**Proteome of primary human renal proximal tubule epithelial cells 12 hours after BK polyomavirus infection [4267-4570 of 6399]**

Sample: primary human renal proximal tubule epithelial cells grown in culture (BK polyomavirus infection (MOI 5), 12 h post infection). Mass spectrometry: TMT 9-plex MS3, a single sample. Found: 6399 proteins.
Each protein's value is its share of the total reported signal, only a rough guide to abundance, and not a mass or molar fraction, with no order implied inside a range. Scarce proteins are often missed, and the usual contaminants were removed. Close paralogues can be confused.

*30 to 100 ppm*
- AKAP8L – A-kinase anchor protein 8-like
- ANAPC5 – Anaphase-promoting complex subunit 5
- ANGPTL4 – Angiopoietin-related protein 4
- ANKRD39 – Ankyrin repeat domain-containing protein 39
- AP1G2 – AP-1 complex subunit gamma-like 2
- ASB9 – Ankyrin repeat and SOCS box protein 9
- ATN1 – Atrophin-1
- ATP13A3 – Polyamine-transporting ATPase 13A3
- ATP1B3 – Sodium/potassium-transporting ATPase subunit beta-3
- ATP6V0A2 – V-type proton ATPase 116 kDa subunit a 2
- BNC2 – Zinc finger protein basonuclin-2
- C1D – Nuclear nucleic acid-binding protein C1D
- C5orf24 – UPF0461 protein C5orf24
- CASP6 – Caspase-6
- CASP8 – Caspase-8
- CC2D1B – Coiled-coil and C2 domain-containing protein 1B
- CEP41 – Centrosomal protein of 41 kDa
- CEP55 – Centrosomal protein of 55 kDa
- CHP1 – Calcineurin B homologous protein 1
- COQ7 – NADPH-dependent 3-demethoxyubiquinone 3-hydroxylase, mitochondrial
- CYB5R4 – Cytochrome b5 reductase 4
- DCUN1D5 – DCN1-like protein 5
- DDI2 – Protein DDI1 homolog 2
- DHRS7B – Dehydrogenase/reductase SDR family member 7B
- DNAJB14 – DnaJ homolog subfamily B member 14
- EMSY – BRCA2-interacting transcriptional repressor EMSY
- FDX1 – Adrenodoxin, mitochondrial
- FIBP – Acidic fibroblast growth factor intracellular-binding protein
- FXYD2 – Sodium/potassium-transporting ATPase subunit gamma
- GCOM1 – DNA-directed RNA polymerase II subunit GRINL1A
- GFRA1 – GDNF family receptor alpha-1
- GJA1 – Gap junction alpha-1 protein
- GOLM2 – Protein GOLM2
- GPAT3 – Glycerol-3-phosphate acyltransferase 3
- HAT1 – Histone acetyltransferase type B catalytic subunit
- HEATR3 – HEAT repeat-containing protein 3
- HEG1 – Protein HEG homolog 1
- IDS – Iduronate 2-sulfatase
- INTS1 – Integrator complex subunit 1
- INTS12 – Integrator complex subunit 12
- ISOC2 – Isochorismatase domain-containing protein 2
- KHDC4 – KH homology domain-containing protein 4
- KIFC3 – Kinesin-like protein KIFC3
- KLHDC4 – Kelch domain-containing protein 4
- MAP2K4 – Dual specificity mitogen-activated protein kinase kinase 4
- MAPK14 – Mitogen-activated protein kinase 14
- MAPK8 – Mitogen-activated protein kinase 8
- MOB2 – MOB kinase activator 2
- MRPL23 – Large ribosomal subunit protein uL23m
- MRPL27 – Large ribosomal subunit protein bL27m
- MRPS14 – Small ribosomal subunit protein uS14m
- MRPS33 – Small ribosomal subunit protein mS33
- NUBP2 – Cytosolic Fe-S cluster assembly factor NUBP2
- NUP35 – Nucleoporin NUP35
- OBI1 – ORC ubiquitin ligase 1
- PAK1IP1 – p21-activated protein kinase-interacting protein 1
- PIK3CA – Phosphatidylinositol 4,5-bisphosphate 3-kinase catalytic subunit alpha isoform
- PITPNM1 – Membrane-associated phosphatidylinositol transfer protein 1
- PLEKHF2 – Pleckstrin homology domain-containing family F member 2
- PMS1 – PMS1 protein homolog 1
- POLR1G – DNA-directed RNA polymerase I subunit RPA34
- POLR3B – DNA-directed RNA polymerase III subunit RPC2
- POMP – Proteasome maturation protein
- PRPSAP1 – Phosphoribosyl pyrophosphate synthase-associated protein 1
- PTPRE – Receptor-type tyrosine-protein phosphatase epsilon
- RAB29 – Ras-related protein Rab-7L1
- RAI1 – Retinoic acid-induced protein 1
- RENBP – N-acylglucosamine 2-epimerase
- RIPOR1 – Rho family-interacting cell polarization regulator 1
- SAMD9 – Sterile alpha motif domain-containing protein 9
- SARDH – Sarcosine dehydrogenase, mitochondrial
- SEMA7A – Semaphorin-7A
- SETDB1 – Histone-lysine N-methyltransferase SETDB1
- SF3B4 – Splicing factor 3B subunit 4
- SIPA1 – Signal-induced proliferation-associated protein 1
- SIRT2 – NAD-dependent protein deacetylase sirtuin-2
- SLC25A4 – ADP/ATP translocase 1
- SLC25A52 – Solute carrier family 25 member 52
- SLC38A10 – Solute carrier family 38 member 10
- SLCO4A1 – Solute carrier organic anion transporter family member 4A1
- SMAD5 – Mothers against decapentaplegic homolog 5
- SULT1A1 – Sulfotransferase 1A1
- TAMM41 – Phosphatidate cytidylyltransferase, mitochondrial
- TAX1BP3 – Tax1-binding protein 3
- TINAG – Tubulointerstitial nephritis antigen
- TMC4 – Voltage-gated chloride channel TMC4
- TMEM245 – Transmembrane protein 245
- TMX3 – Protein disulfide-isomerase TMX3
- TOX4 – TOX high mobility group box family member 4
- UBE3C – Ubiquitin-protein ligase E3C
- UFSP2 – Ufm1-specific protease 2
- WWP1 – NEDD4-like E3 ubiquitin-protein ligase WWP1
- ZNG1E – Zinc-regulated GTPase metalloprotein activator 1E

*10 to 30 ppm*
- ABCB10 – ATP-binding cassette sub-family B member 10, mitochondrial
- ACADSB – Short/branched chain specific acyl-CoA dehydrogenase, mitochondrial
- ACYP2 – Acylphosphatase-2
- ADGRG1 – Adhesion G-protein coupled receptor G1
- AFF4 – AF4/FMR2 family member 4
- AGMAT – Guanidino acid hydrolase, mitochondrial
- AKT1S1 – Proline-rich AKT1 substrate 1
- ANKRD13A – Ankyrin repeat domain-containing protein 13A
- ANKRD44 – Serine/threonine-protein phosphatase 6 regulatory ankyrin repeat subunit B
- AP4B1 – AP-4 complex subunit beta-1
- APAF1 – Apoptotic protease-activating factor 1
- ARHGAP22 – Rho GTPase-activating protein 22
- ARRDC1 – Arrestin domain-containing protein 1
- ATP10D – Phospholipid-transporting ATPase VD
- ATP5MF-PTCD1 – Pentatricopeptide repeat-containing protein 1, mitochondrial
- ATP8B1 – Phospholipid-transporting ATPase IC
- B3GALNT2 – UDP-GalNAc:beta-1,3-N-acetylgalactosaminyltransferase 2
- BIN3 – Bridging integrator 3
- BLOC1S1 – Biogenesis of lysosome-related organelles complex 1 subunit 1
- BNIP1 – Vesicle transport protein SEC20
- BTD – Biotinidase
- C5orf22 – UPF0489 protein C5orf22
- CADM4 – Cell adhesion molecule 4
- CCNH – Cyclin-H
- CD2BP2 – CD2 antigen cytoplasmic tail-binding protein 2
- CENPF – Centromere protein F
- CHMP7 – Charged multivesicular body protein 7
- CHUK – Inhibitor of nuclear factor kappa-B kinase subunit alpha
- CKMT1A – Creatine kinase U-type, mitochondrial
- CLOCK – Circadian locomoter output cycles protein kaput
- CNPY4 – Protein canopy homolog 4
- COL8A1 – Collagen alpha-1(VIII) chain
- COPZ1 – Coatomer subunit zeta-1
- COX19 – Cytochrome c oxidase assembly protein COX19
- CPSF3 – Cleavage and polyadenylation specificity factor subunit 3
- CSNK1D – Casein kinase I isoform delta
- CUTA – Protein CutA
- CWF19L1 – CWF19-like protein 1
- DAB2IP – Disabled homolog 2-interacting protein
- DAGLB – Diacylglycerol lipase-beta
- DCTN6 – Dynactin subunit 6
- DDX52 – Probable ATP-dependent RNA helicase DDX52
- DNAAF5 – Dynein axonemal assembly factor 5
- DNAJC17 – DnaJ homolog subfamily C member 17
- EIF4EBP2 – Eukaryotic translation initiation factor 4E-binding protein 2
- EOGT – EGF domain-specific O-linked N-acetylglucosamine transferase
- EPCAM – Epithelial cell adhesion molecule
- EPHA7 – Ephrin type-A receptor 7
- ERCC2 – General transcription and DNA repair factor IIH helicase subunit XPD
- ERCC6L – DNA excision repair protein ERCC-6-like
- F8A1 – 40-kDa huntingtin-associated protein
- FBLN1 – Fibulin-1
- FGF2 – Fibroblast growth factor 2
- FHOD3 – FH1/FH2 domain-containing protein 3
- FKBP7 – Peptidyl-prolyl cis-trans isomerase FKBP7
- FMNL1 – Formin-like protein 1
- GAMT – Guanidinoacetate N-methyltransferase
- GAN – Gigaxonin
- GATC – Glutamyl-tRNA(Gln) amidotransferase subunit C, mitochondrial
- GATM – Glycine amidinotransferase, mitochondrial
- GLIPR2 – Golgi-associated plant pathogenesis-related protein 1
- GPATCH4 – G patch domain-containing protein 4
- GPC1 – Glypican-1
- GRIK2 – Glutamate receptor ionotropic, kainate 2
- GTF2H2 – General transcription factor IIH subunit 2
- H1-4 – Histone H1.4
- HDDC2 – 5'-deoxynucleotidase HDDC2
- HDGFL2 – Hepatoma-derived growth factor-related protein 2
- HNF1B – Hepatocyte nuclear factor 1-beta
- HOMER2 – Homer protein homolog 2
- HRH1 – Histamine H1 receptor
- HSCB – Iron-sulfur cluster co-chaperone protein HscB
- HSDL1 – Inactive hydroxysteroid dehydrogenase-like protein 1
- HSPA2 – Heat shock-related 70 kDa protein 2
- IFI35 – Interferon-induced 35 kDa protein
- IGFBP3 – Insulin-like growth factor-binding protein 3
- ILRUN – Protein ILRUN
- INPP5K – Inositol polyphosphate 5-phosphatase K
- IQGAP3 – Ras GTPase-activating-like protein IQGAP3
- ITCH – E3 ubiquitin-protein ligase Itchy homolog
- ITPRIP – Inositol 1,4,5-trisphosphate receptor-interacting protein
- IWS1 – Protein IWS1 homolog
- KCMF1 – E3 ubiquitin-protein ligase KCMF1
- KCTD12 – BTB/POZ domain-containing protein KCTD12
- KRIT1 – Krev interaction trapped protein 1
- L2HGDH – L-2-hydroxyglutarate dehydrogenase, mitochondrial
- LAS1L – Ribosomal biogenesis protein LAS1L
- LEO1 – RNA polymerase-associated protein LEO1
- LPGAT1 – Acyl-CoA:lysophosphatidylglycerol acyltransferase 1
- LSM6 – U6 snRNA-associated Sm-like protein LSm6
- LYPLAL1 – Lysophospholipase-like protein 1
- MAD2L1 – Mitotic spindle assembly checkpoint protein MAD2A
- MAP3K4 – Mitogen-activated protein kinase kinase kinase 4
- MAPK13 – Mitogen-activated protein kinase 13
- MARCHF5 – E3 ubiquitin-protein ligase MARCHF5
- MARS2 – Methionine--tRNA ligase, mitochondrial
- MCEE – Methylmalonyl-CoA epimerase, mitochondrial
- MCUR1 – Mitochondrial calcium uniporter regulator 1
- MDP1 – Magnesium-dependent phosphatase 1
- MED16 – Mediator of RNA polymerase II transcription subunit 16
- MED4 – Mediator of RNA polymerase II transcription subunit 4
- MELK – Maternal embryonic leucine zipper kinase
- MFF – Mitochondrial fission factor
- MGST3 – Microsomal glutathione S-transferase 3
- MLF2 – Myeloid leukemia factor 2
- MORF4L1 – Mortality factor 4-like protein 1
- MPHOSPH10 – U3 small nucleolar ribonucleoprotein protein MPP10
- MRPL41 – Large ribosomal subunit protein mL41
- MRPL9 – Large ribosomal subunit protein bL9m
- MRPS10 – Small ribosomal subunit protein uS10m
- MRPS21 – Small ribosomal subunit protein bS21m
- MST1R – Macrophage-stimulating protein receptor
- MTCL3 – Microtubule cross-linking factor 3
- MTHFR – Methylenetetrahydrofolate reductase (NADPH)
- MTX3 – Metaxin-3
- NCAPG – Condensin complex subunit 3
- NDUFAF1 – Complex I intermediate-associated protein 30, mitochondrial
- NDUFS2 – NADH dehydrogenase [ubiquinone] iron-sulfur protein 2, mitochondrial
- NISCH – Nischarin
- NMD3 – 60S ribosomal export protein NMD3
- NMNAT3 – Nicotinamide/nicotinic acid mononucleotide adenylyltransferase 3
- NOA1 – Nitric oxide-associated protein 1
- NSRP1 – Nuclear speckle splicing regulatory protein 1
- OBSL1 – Obscurin-like protein 1
- ORC2 – Origin recognition complex subunit 2
- OSBPL6 – Oxysterol-binding protein-related protein 6
- OSGEPL1 – tRNA N6-adenosine threonylcarbamoyltransferase, mitochondrial
- PARS2 – Probable proline--tRNA ligase, mitochondrial
- PAWR – PRKC apoptosis WT1 regulator protein
- PDE4D – 3',5'-cyclic-AMP phosphodiesterase 4D
- PEX6 – Peroxisomal ATPase PEX6
- PLCG2 – 1-phosphatidylinositol 4,5-bisphosphate phosphodiesterase gamma-2
- PLCH1 – 1-phosphatidylinositol 4,5-bisphosphate phosphodiesterase eta-1
- PLD3 – 5'-3' exonuclease PLD3
- PLEKHO2 – Pleckstrin homology domain-containing family O member 2
- POLD2 – DNA polymerase delta subunit 2
- POLR3D – DNA-directed RNA polymerase III subunit RPC4
- POTEE – POTE ankyrin domain family member E
- PPP2R5C – Serine/threonine-protein phosphatase 2A 56 kDa regulatory subunit gamma isoform
- PPP6R2 – Serine/threonine-protein phosphatase 6 regulatory subunit 2
- PRIM1 – DNA primase small subunit
- PRMT7 – Protein arginine N-methyltransferase 7
- PROSER2 – Proline and serine-rich protein 2
- PRPF38B – Pre-mRNA-splicing factor 38B
- PTDSS1 – Phosphatidylserine synthase 1
- PTDSS2 – Phosphatidylserine synthase 2
- PUS1 – Pseudouridylate synthase 1 homolog
- RAB2B – Ras-related protein Rab-2B
- RAB4A – Ras-related protein Rab-4A
- RABL2A – Rab-like protein 2A
- RAF1 – RAF proto-oncogene serine/threonine-protein kinase
- RAP2C – Ras-related protein Rap-2c
- RASA3 – Ras GTPase-activating protein 3
- RBM12B – RNA-binding protein 12B
- RBM34 – RNA-binding protein 34
- RBMXL1 – RNA binding motif protein, X-linked-like-1
- REEP3 – Receptor expression-enhancing protein 3
- REEP6 – Receptor expression-enhancing protein 6
- RGL2 – Ral guanine nucleotide dissociation stimulator-like 2
- RPP38 – Ribonuclease P protein subunit p38
- RPS6KB2 – Ribosomal protein S6 kinase beta-2
- SH3RF1 – E3 ubiquitin-protein ligase SH3RF1
- SLC20A1 – Sodium-dependent phosphate transporter 1
- SLC25A35 – Solute carrier family 25 member 35
- SLC34A2 – Sodium-dependent phosphate transport protein 2B
- SLC39A6 – Zinc transporter ZIP6
- SLC39A7 – Zinc transporter SLC39A7
- SLU7 – Pre-mRNA-splicing factor SLU7
- SMAD3 – Mothers against decapentaplegic homolog 3
- SNAPIN – SNARE-associated protein Snapin
- SNRNP27 – U4/U6.U5 small nuclear ribonucleoprotein 27 kDa protein
- SPINT2 – Kunitz-type protease inhibitor 2
- SRSF6 – Serine/arginine-rich splicing factor 6
- SSH1 – Protein phosphatase Slingshot homolog 1
- STARD3NL – STARD3 N-terminal-like protein
- STK17A – Serine/threonine-protein kinase 17A
- STOML1 – Stomatin-like protein 1
- STX10 – Syntaxin-10
- TACC2 – Transforming acidic coiled-coil-containing protein 2
- TANK – TRAF family member-associated NF-kappa-B activator
- TCEAL3 – Transcription elongation factor A protein-like 3
- THOC6 – THO complex subunit 6
- TICAM2 – TIR domain-containing adapter molecule 2
- TIMELESS – Protein timeless homolog
- TIMM29 – Mitochondrial import inner membrane translocase subunit Tim29
- TLL1 – Tolloid-like protein 1
- TNFAIP2 – Tumor necrosis factor alpha-induced protein 2
- TNRC6A – Trinucleotide repeat-containing gene 6A protein
- TOM1L1 – TOM1-like protein 1
- TRAPPC1 – Trafficking protein particle complex subunit 1
- TRAPPC11 – Trafficking protein particle complex subunit 11
- TRAPPC4 – Trafficking protein particle complex subunit 4
- TRIM4 – E3 ubiquitin-protein ligase TRIM4
- TRMT6 – tRNA (adenine(58)-N(1))-methyltransferase non-catalytic subunit TRM6
- TRPS1 – Zinc finger transcription factor Trps1
- TTI1 – TELO2-interacting protein 1 homolog
- TYW1 – S-adenosyl-L-methionine-dependent tRNA 4-demethylwyosine synthase TYW1
- UBL7 – Ubiquitin-like protein 7
- UGCG – Ceramide glucosyltransferase
- UHRF1 – E3 ubiquitin-protein ligase UHRF1
- WDR13 – WD repeat-containing protein 13
- WDR4 – tRNA (guanine-N(7)-)-methyltransferase non-catalytic subunit WDR4
- WDR5 – WD repeat-containing protein 5
- WDR73 – Integrator complex assembly factor WDR73
- WIZ – Protein Wiz
- ZCRB1 – Zinc finger CCHC-type and RNA-binding motif-containing protein 1
- ZFAND5 – AN1-type zinc finger protein 5
- ZFPL1 – Zinc finger protein-like 1
- ZGPAT – Zinc finger CCCH-type with G patch domain-containing protein
- ZMYM2 – Zinc finger MYM-type protein 2
- ZNF207 – BUB3-interacting and GLEBS motif-containing protein ZNF207